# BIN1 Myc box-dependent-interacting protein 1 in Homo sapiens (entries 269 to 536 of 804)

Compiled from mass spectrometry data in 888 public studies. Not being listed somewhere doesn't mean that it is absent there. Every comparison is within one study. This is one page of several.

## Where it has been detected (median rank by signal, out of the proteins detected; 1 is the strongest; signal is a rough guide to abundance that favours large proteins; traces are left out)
  H441 cells | rank 2200 of 7600 (3 studies, 1600 to 2800)
  KURAMOCHI cells | rank 1800 of 5100 (1 study)
  NIH:OVCAR-3 cells | rank 1700 of 4900 (1 study)
  endothelial colony forming cells | rank 2300 of 8300 (1 study)
  PANC-1 cells | rank 2200 of 7800 (3 studies, 670 to 3400)
  glioma stem cells | rank 2100 of 7000 (3 studies, 1900 to 2100)
  KM12L4a cells | rank 1900 of 5600 (1 study)
  WPMY-1 cells | rank 1400 of 3100 (1 study)
  Huh7 cells (Homo sapiens with Severe acute respiratory syndrome coronavirus 2) | rank 1900 of 5900 (2 studies, 530 to 3400)
  MDA-MB-231 cells | rank 1800 of 4900 (28 studies, middle half 1500 to 2100)
  metastatic pancreatic ductal adenocarcinoma tumor | rank 2100 of 7000 (1 study)
  microglia | rank 2200 of 7200 (1 study)
  DKFZ-BT66 cells | rank 1900 of 5700 (1 study)
  myoblasts (Homo sapiens with Zika virus) | rank 1500 of 3300 (1 study)
  MOLT-16 cells | rank 1500 of 3400 (1 study)
  DLD-1 cells | rank 1700 of 4200 (8 studies, middle half 1400 to 2300)
  ARPE-19 cells | rank 2100 of 6600 (2 studies, 1500 to 2700)
  Huh7 cells (Homo sapiens with Zika virus) | rank 1100 of 1800 (1 study)
  OV81.2 cells | rank 2200 of 7200 (1 study)
  HFF-1 cells | rank 2200 of 7200 (2 studies, 2100 to 2300)
  NCI-H1650 cells | rank 1500 of 3300 (1 study)
  colon submucosa/wall | rank 1400 of 3000 (1 study)
  colon organoids | rank 1500 of 3300 (3 studies, 720 to 1800)
  LS174T cells | rank 1800 of 4700 (2 studies, 1600 to 2000)
  SKM-1 cells | rank 2000 of 6000 (1 study)
  neurons | rank 2000 of 5800 (1 study)
  U2OS cells | rank 2000 of 5900 (16 studies, middle half 1600 to 2300)
  SW1710 cells | rank 1300 of 2500 (1 study)
  ACH-3P cells | rank 1400 of 2600 (1 study)
  Mast97 cells | rank 2500 of 8700 (1 study)
  iPSC-derived astrocytes | rank 2200 of 6900 (3 studies, 1700 to 3500)
  HCT-15 cells | rank 2000 of 5900 (2 studies, 1600 to 2500)
  embryoid bodies | rank 2300 of 7200 (1 study)
  colon mucosa | rank 1600 of 3700 (4 studies, 1500 to 2600)
  Huh-7 Lunet cells | rank 1400 of 2700 (1 study)
  TIG-3 cells | rank 2200 of 6700 (1 study)
  cultured breast cell line | rank 2300 of 6900 (1 study)
  ECRF24 cells | rank 1600 of 3300 (1 study)
  coronary artery endothelial cells | rank 1900 of 4700 (3 studies, 1200 to 2500)
  LPS141 cells | rank 2500 of 8200 (1 study)
  paraganglioma | rank 1600 of 3500 (1 study)
  DAOY cells | rank 2100 of 5900 (2 studies, 1600 to 2600)
  MDA-MB-231-LM2 cells | rank 2000 of 5600 (1 study)
  iPSC-derived neurons | rank 2300 of 6800 (6 studies, 1600 to 2600)
  SCaBER cells | rank 2000 of 5400 (1 study)
  glioblastoma cells | rank 2000 of 5000 (6 studies, 100 to 3900)
  DKFZ-BT40 cells | rank 2100 of 5600 (1 study)
  AsPC-1 cells | rank 2000 of 5300 (2 studies)
  trophectoderm-like cells | rank 2600 of 8600 (1 study)
  KM12SM cells | rank 2300 of 6700 (1 study)
  H1975 cells | rank 1500 of 3000 (1 study)
  PEER cells | rank 1600 of 3400 (1 study)
  luminal progenitor cells | rank 2200 of 5800 (1 study)
  NLF cells | rank 1700 of 3600 (1 study)
  KM12C cells | rank 2300 of 6800 (1 study)
  lung | rank 1800 of 4000 (6 studies, 910 to 2500)
  osteosarcoma cells | rank 2400 of 7100 (1 study)
  oral squamous cell carcinoma tissue | rank 1200 of 1700 (1 study)
  liver spheroids | rank 2200 of 5900 (1 study)
  dermal fibroblasts | rank 2200 of 5800 (6 studies, 720 to 4400)
  cancer-associated fibroblasts | rank 2400 of 6700 (2 studies, 1700 to 3000)
  tumor interstitial fluid | rank 1400 of 2200 (1 study)
  skin fibroblasts | rank 1800 of 4100 (6 studies, 1300 to 5200)
  dermal microvascular endothelial cells | rank 2400 of 6700 (2 studies)
  bone marrow mesenchymal stromal cells | rank 2000 of 4800 (2 studies, 1600 to 2400)
  Hep3B2.1-7 cells | rank 2300 of 6600 (1 study)
  SGBS preadipocytes | rank 1500 of 2600 (1 study)
  neural stem cells | rank 2700 of 8400 (2 studies, 1600 to 3800)
  NUGC-4 cells | rank 1400 of 2300 (1 study)
  SK-HEP-1 cells | rank 1800 of 3600 (1 study)
  PNT1A cells | rank 2100 of 5300 (1 study)
  liver | rank 2000 of 4800 (16 studies, middle half 1700 to 2500)
  KG-1 cells | rank 2300 of 6000 (1 study)
  HPNE cells | rank 2100 of 4900 (1 study)
  placental villi | rank 1700 of 3200 (1 study)
  CD34+ hematopoietic stem/progenitor cells | rank 2500 of 7000 (1 study)
  H1792 cells | rank 1600 of 2900 (1 study)
  telencephalic organoids | rank 2300 of 5900 (1 study)
  intestinal organoid monolayers (Homo sapiens with microbial community) | rank 2400 of 6300 (1 study)
  exocrine pancreas parenchyma | rank 1500 of 2500 (1 study)
  bladder cancer cell lines | rank 2100 of 4900 (1 study)
  dental pulp stem cells | rank 2000 of 4400 (1 study)
  NBL-S cells | rank 1900 of 3900 (1 study)
  DU145 cells | rank 2400 of 6200 (2 studies, 2100 to 2600)
  LS180 cells | rank 3100 of 11000 (1 study)
  bone marrow stromal stem cells | rank 1800 of 3700 (1 study)
  SW480 cells | rank 2700 of 7900 (5 studies, 1400 to 3900)
  LNCaP cells | rank 2400 of 6400 (4 studies, 1200 to 3500)
  primary hepatocytes | rank 2200 of 5400 (2 studies, 1600 to 2900)
  MCF10A cells | rank 2600 of 7200 (5 studies, 1300 to 5700)
  iris | rank 1600 of 2800 (1 study)
  T-ALL cells | rank 2700 of 7500 (1 study)
  iPSC-derived cardioids | rank 2100 of 4600 (1 study)
  colorectal adenoma | rank 2200 of 5200 (2 studies, 1700 to 2700)
  mature monocyte-derived dendritic cells (Homo sapiens with human herpesvirus 1) | rank 1900 of 3800 (1 study)
  PC-3 cells | rank 2600 of 6900 (7 studies, 1900 to 3700)
  A2780 cells | rank 2600 of 7300 (3 studies, 2200 to 3900)
  MD55A3 cells | rank 2700 of 7700 (1 study)
  CD8+ CAR-T cells | rank 2500 of 6400 (1 study)
  SET-2 cells | rank 2400 of 5900 (1 study)
  blood outgrowth endothelial cells | rank 2800 of 8300 (1 study)
  cholangiocytes | rank 2700 of 7500 (1 study)
  EBC-1 cells | rank 2200 of 5000 (2 studies, 1300 to 3100)
  MFM223 and MDA-MB-231 cells | rank 2600 of 6900 (1 study)
  cardiac fibroblasts | rank 1800 of 3200 (2 studies, 1400 to 2100)
  oral squamous cell carcinoma | rank 2100 of 4600 (1 study)
  SK-N-BE(2) cells | rank 2500 of 6600 (2 studies, 2200 to 2900)
  monocyte-derived macrophages | rank 2400 of 5800 (4 studies, 1600 to 3000)
  SH-SY5Y cells | rank 2700 of 7500 (13 studies, middle half 2000 to 3500)
  occipital artery | rank 2000 of 4200 (1 study)
  KG-1a cells | rank 2400 of 6000 (1 study)
  A431/CCKBR cells | rank 1900 of 3500 (1 study)
  U251 cells | rank 2300 of 5400 (3 studies, 2200 to 4400)
  placental villi (Homo sapiens with Zika virus) | rank 1800 of 3200 (1 study)
  ES-2 cells | rank 2200 of 4800 (1 study)
  cortical neurons | rank 1500 of 2200 (1 study)
  teratoma | rank 1900 of 3400 (1 study)
  A549 cells | rank 2500 of 6300 (24 studies, middle half 1800 to 3100)
  skull bone marrow | rank 2100 of 4300 (1 study)
  liver sinusoidal endothelial cells | rank 2600 of 6800 (1 study)
  germinal vesicle oocytes | rank 2500 of 6000 (1 study)
  meibomian gland carcinoma cells | rank 2000 of 3800 (1 study)
  medulloblastoma | rank 2800 of 7700 (2 studies, 2300 to 3300)
  skin | rank 2100 of 4200 (6 studies, 810 to 3300)
  T47D cells | rank 2000 of 3700 (2 studies, 1500 to 2400)
  sperm | rank 2300 of 5000 (1 study)
  NCI-H2030 cells | rank 2600 of 6500 (2 studies, 2400 to 2800)
  proximal tubular epithelial cells | rank 2600 of 6400 (1 study)
  umbilical vein endothelial cells | rank 2500 of 5600 (4 studies, 1300 to 3300)
  HLE-B3 cells | rank 2200 of 4600 (1 study)
  double-positive cells | rank 2500 of 5800 (1 study)
  HAP1 cells | rank 2800 of 7100 (10 studies, middle half 2300 to 3600)
  HCT116 cells | rank 2500 of 5900 (24 studies, middle half 2100 to 3000)
  HPAF-II cells | rank 2300 of 4900 (1 study)
  mesangial cells | rank 2700 of 6800 (1 study)
  SU-DIPGXIII cells | rank 1700 of 2600 (1 study)
  SU.86.86 cells | rank 2900 of 7900 (1 study)
  hepatocytes | rank 2100 of 4100 (7 studies, 1300 to 3300)
  SEM cells | rank 3000 of 8100 (1 study)
  iPSC-derived cortical neurons | rank 2400 of 5500 (2 studies, 530 to 4400)
  A549 cells (Homo sapiens with Human adenovirus C serotype 5) | rank 2500 of 5600 (1 study)
  MAST109 cells | rank 3100 of 8700 (1 study)
  KCNR cells | rank 3100 of 8700 (1 study)
  trophectoderm stem cells | rank 1800 of 3000 (1 study)
  liver metastasis | rank 2800 of 7000 (1 study)
  fibroblasts | rank 2800 of 7000 (4 studies, 1600 to 4000)
  HepaRG cells | rank 1700 of 2400 (1 study)
  HSMM-C3 cells | rank 2200 of 4100 (1 study)
  A431 cells | rank 3000 of 8000 (2 studies, 1800 to 4200)
  brain microvascular endothelial cells | rank 2400 of 4900 (5 studies, 1800 to 3000)
  colorectal tumor | rank 2400 of 5100 (4 studies, 1800 to 3600)
  HMy2.C1R cells | rank 3000 of 7700 (1 study)
  PEO1 cells | rank 2700 of 6300 (1 study)
  melanoma | rank 2900 of 7300 (3 studies, 1800 to 4300)
  gastric cancer cell lines | rank 3000 of 7500 (1 study)
  iPSC-derived endothelial cells | rank 2800 of 6700 (1 study)
  BJ-5ta cells | rank 2800 of 6400 (1 study)
  thoracic aorta | rank 2800 of 6800 (1 study)
  OE33 cells | rank 2300 of 4600 (2 studies, 2200 to 2500)
  glioblastoma stem cells | rank 2000 of 3400 (1 study)
  HEK293T cells | rank 2900 of 7000 (19 studies, middle half 2300 to 4100)
  CCRF-CEM cells | rank 2100 of 3600 (1 study)
  RKO cells | rank 2800 of 6500 (6 studies, 1500 to 3500)
  stem cell-derived cerebral organoids | rank 2600 of 5600 (1 study)
  SK-BR-3 cells | rank 2600 of 5700 (2 studies, 2100 to 3100)
  valve interstitial cells | rank 3000 of 7600 (1 study)
  temporal artery | rank 2300 of 4200 (1 study)
  ovarian tumor | rank 3000 of 7300 (3 studies, 2800 to 3100)
  embryonic stem cells | rank 3200 of 8100 (4 studies, 2400 to 3800)
  HFFF-TERT fibroblasts (Homo sapiens with human cytomegalovirus) | rank 2700 of 5800 (1 study)
  SUM159PT cells | rank 2600 of 5600 (5 studies, 1200 to 3600)
  H460 cells | rank 1900 of 3000 (1 study)
  mature monocyte-derived dendritic cells | rank 2200 of 3800 (1 study)
  H1944 cells | rank 1800 of 2700 (1 study)
  KM12 cells | rank 2600 of 5500 (2 studies, 1600 to 3700)
  MOLT-4 cells | rank 2800 of 6100 (1 study)
  CD4+ CAR-T cells | rank 2600 of 5100 (1 study)
  patient-derived tumoroids | rank 2900 of 6600 (1 study)
  A549-hACE2 cells (Homo sapiens with Severe acute respiratory syndrome coronavirus 2) | rank 2900 of 6700 (1 study)
  SF188 cells | rank 1900 of 2800 (1 study)
  astrocytes (Homo sapiens with Severe acute respiratory syndrome coronavirus 2) | rank 2700 of 5600 (1 study)
  BT-549 cells | rank 3100 of 7000 (3 studies, 1900 to 3500)
  iPSC-derived cardiomyocytes | rank 2900 of 6200 (5 studies, 2100 to 5100)
  differentiated neural progenitor cells | rank 2800 of 5900 (1 study)
  mitral valve | rank 2000 of 3000 (1 study)
  breast tumor | rank 2800 of 5800 (2 studies, 2600 to 3000)
  ileum | rank 2200 of 3500 (1 study)
  HT-1080 cells | rank 2600 of 5000 (5 studies, 1400 to 3000)
  femoral artery | rank 2200 of 3600 (1 study)
  medulloblastoma tumor | rank 3400 of 8300 (1 study)
  pancreatic duct-like organoids | rank 2700 of 5200 (2 studies, 2100 to 3300)
  brain organoids (Homo sapiens with Oropouche virus) | rank 2700 of 5200 (1 study)
  UM-UC-3 cells | rank 2400 of 4100 (2 studies, 1600 to 3300)
  neural progenitor cells | rank 3200 of 7300 (3 studies, 3200 to 3400)
  monocyte-derived mature dendritic cells | rank 2300 of 3900 (1 study)
  H4 neuroglioma cells | rank 2200 of 3500 (1 study)
  iPSC-derived podocytes | rank 2200 of 3400 (1 study)
  HMEC-1 cells | rank 2200 of 3300 (1 study)
  A549-hACE2 cells | rank 3100 of 6700 (1 study)
  TT cells | rank 3400 of 8100 (1 study)
  monocyte-derived mature dendritic cells (Homo sapiens with Human alphaherpesvirus 1) | rank 2400 of 3900 (1 study)
  2-cell embryo | rank 3000 of 6100 (1 study)
  NB4 cells | rank 3000 of 6000 (1 study)
  VCaP cells | rank 3000 of 6300 (2 studies)
  pheochromocytoma cells | rank 2300 of 3600 (1 study)
  HFF-1 cells (Homo sapiens with Human betaherpesvirus 5) | rank 2700 of 5100 (1 study)
  NCI-H292 cells | rank 3000 of 6000 (1 study)
  testis | rank 2900 of 5700 (1 study)
  pancreas | rank 3100 of 6300 (2 studies, 2600 to 3500)
  143B cells | rank 2600 of 4500 (1 study)
  diffuse intrinsic pontine glioma cells | rank 2200 of 3300 (1 study)
  iPSC-derived cardiac cells | rank 3200 of 6800 (1 study)
  astrocytes (Homo sapiens with Human immunodeficiency virus 1 with Severe acute respiratory syndrome coronavirus 2) | rank 2900 of 5600 (1 study)
  tumor pericytes | rank 2900 of 5600 (1 study)
  pancreatic islets | rank 2700 of 4700 (3 studies, 1200 to 3800)
  SK-N-BE(2) cells (Homo sapiens with Human alphaherpesvirus 3) | rank 2900 of 5600 (1 study)
  Hs 578T cells | rank 3000 of 5600 (2 studies, 2600 to 3400)
  A549 cells (Homo sapiens with Influenza A virus) | rank 3300 of 7100 (4 studies, 2100 to 4600)
  Merkel cell carcinoma xenograft tumor (Homo sapiens with Mus musculus) | rank 4100 of 11000 (1 study)
  left ventricle | rank 3000 of 5600 (4 studies, 2100 to 4700)
  HaCaT cells (Homo sapiens with Human alphaherpesvirus 1) | rank 3000 of 5800 (1 study)
  pancreatic stroma | rank 2900 of 5300 (1 study)
  ERα-CALUX cells | rank 2800 of 4700 (1 study)
  astrocytes | rank 2800 of 4800 (2 studies, 2400 to 3200)
  SK-N-BE(2)-C cells | rank 2800 of 4700 (1 study)
  colon cancer cells | rank 3200 of 6100 (1 study)
  hepatic stellate cells | rank 3300 of 6400 (1 study)
  stem cell-derived cardiomyocyte aggregates | rank 2600 of 4000 (1 study)
  mature monocyte-derived dendritic cells (Homo sapiens with human herpesvirus 2) | rank 2500 of 3800 (1 study)
  Ewing sarcoma xenograft tumors (Homo sapiens with Mus musculus) | rank 3100 of 5600 (1 study)
  transplanted colon organoids | rank 3400 of 6700 (1 study)
  THP-1 cells | rank 3400 of 6600 (2 studies, 2800 to 3900)
  pancreatic stellate cells | rank 2700 of 4200 (1 study)
  IMR-90 cells | rank 3600 of 7500 (1 study)
  esophagus | rank 3200 of 5800 (3 studies, 2100 to 3400)
  induced pluripotent stem cells | rank 3700 of 7800 (9 studies, middle half 3100 to 4000)
  KBM-7 cells | rank 3600 of 7500 (1 study)
  KYSE-270 cells | rank 3800 of 8300 (1 study)
  left atrium | rank 3000 of 5300 (1 study)
  HD-MB03 cells | rank 2800 of 4300 (2 studies, 2300 to 3200)
  jejunal mucosa | rank 3400 of 6400 (1 study)
  endometrium | rank 2700 of 4000 (1 study)
  monocyte-derived mature dendritic cells (Homo sapiens with Human alphaherpesvirus 2) | rank 2600 of 3900 (1 study)
  pelvis | rank 3100 of 5400 (1 study)
  BT-474 cells | rank 3100 of 5200 (2 studies, 2400 to 3700)
  macrophages | rank 2700 of 3900 (1 study)
  lymphoma cell lines | rank 4100 of 9100 (1 study)
  interventricular septum | rank 3200 of 5400 (1 study)
  skull | rank 3100 of 5100 (1 study)
  exocrine pancreas | rank 3300 of 5800 (2 studies, 3000 to 3600)
  kidney tubules | rank 3000 of 5000 (1 study)
  right atrium | rank 3100 of 5200 (2 studies, 2900 to 3300)
  H9 embryonic stem cells | rank 3000 of 4600 (1 study)
  keratinocytes | rank 3100 of 4900 (1 study)
  Burkitt lymphoma tumor | rank 3100 of 4900 (1 study)
  Jurkat cells | rank 3900 of 7500 (7 studies, 1900 to 5800)
  dermal lymphatic endothelial cells | rank 3100 of 4600 (1 study)
  endothelial cells | rank 3000 of 4300 (1 study)
  D283 Med cells | rank 4400 of 9600 (1 study)
  colon goblet cells | rank 3700 of 6800 (1 study)
  U937 cells | rank 3300 of 5400 (2 studies, 3100 to 3500)
  Kasumi-1 cells | rank 3500 of 5900 (1 study)
  MCF-7 cells | rank 4000 of 7400 (3 studies, 3800 to 4600)
  jejunal enterocytes | rank 3600 of 6200 (1 study)
  N/TERT keratinocytes | rank 3200 of 4700 (1 study)
  bile duct | rank 3100 of 4600 (1 study)
  BE(2)-C cells | rank 4000 of 7400 (1 study)
  bronchial epithelial cells (Homo sapiens with Severe acute respiratory syndrome coronavirus 2) | rank 3500 of 5400 (1 study)